== RGP5 – Probable UDP-arabinopyranose mutase 5, Arabidopsis thaliana ==

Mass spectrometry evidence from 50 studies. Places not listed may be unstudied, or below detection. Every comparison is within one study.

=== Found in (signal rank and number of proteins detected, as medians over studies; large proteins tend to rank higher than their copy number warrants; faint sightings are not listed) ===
- cell suspension culture: no. 310 of 4800 (1 study)
- root: no. 530 of 4800 (7 studies, 390 to 1400)
- seed: no. 700 of 4600 (2 studies, 650 to 760)
- cultured cells: no. 700 of 3500 (3 studies, 660 to 810)
- mature pollen: no. 800 of 3700 (1 study)
- shoot: no. 1100 of 5200 (4 studies, 820 to 1500)
- leaf epidermis (Arabidopsis thaliana with Fusarium graminearum): no. 1200 of 3600 (1 study)
- leaf epidermis: no. 1200 of 3700 (1 study)
- seedling: no. 1600 of 4200 (16 studies, middle half 1200 to 1700)
- leaf: no. 1600 of 3200 (5 studies, 1200 to 2000)
- dry seed: no. 1500 of 2800 (1 study)
- rosette: no. 2000 of 3800 (3 studies, 1600 to 2400)
- whole plant: no. 2400 of 4600 (5 studies, 830 to 2500)

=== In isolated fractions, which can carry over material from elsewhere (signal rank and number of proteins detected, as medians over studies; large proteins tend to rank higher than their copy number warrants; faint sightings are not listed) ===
- cell suspension culture, soluble fraction: no. 410 of 6000 (1 study)
- seed, monosomes: no. 670 of 6300 (1 study)
- hypocotyl, cytosol: no. 780 of 2900 (1 study)
- seed, polysomes: no. 1400 of 5300 (1 study)

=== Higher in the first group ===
- cold (5 °C, 7 days) at low light vs 20 °C at standard light, both with dexamethasone — leaves of hydroponically grown Arabidopsis thaliana plants carrying dexamethasone-inducible HvCKX2 (DEX:CKX) — 2.9×
- pNHP1 line vs wild type — leaves of 28-day-old Arabidopsis thaliana plants — 1.9× (n=3)
- pNHP2 line vs wild type — leaves of 28-day-old Arabidopsis thaliana plants — 1.7× (n=3)
- Cvi-0 vs Col-0, imbibed seeds, monosomal fraction — seeds of Arabidopsis thaliana accession Cvi-0 vs seeds of Arabidopsis thaliana accession Col-0 — 2.2× (n=3)
- gun1-101 clpc1 double mutant (20 days) vs wild type (11 days) — seedlings of Arabidopsis thaliana Col-0 — 1.7× (n=3)
- nitrogen starvation vs control with nitrogen, in atg7 knockout — Arabidopsis thaliana plants — 1.5× (n=4)
- nitrogen starvation vs control with nitrogen, in atg8 nine-gene mutant — Arabidopsis thaliana plants — 1.5× (n=4)

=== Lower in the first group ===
- 48 h vs 26 h after imbibition — seeds of Arabidopsis thaliana Col-0 — 2.2× (n=3)

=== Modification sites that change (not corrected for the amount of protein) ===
- K304 ubiquitination (K-ε-GG) (Q9FFD2): dexamethasone (10 µM, 6 h, VND7 induction) vs mock, in VND7-VP16-GR line — 10-day-old Arabidopsis thaliana seedlings — 1.6× higher (n=4)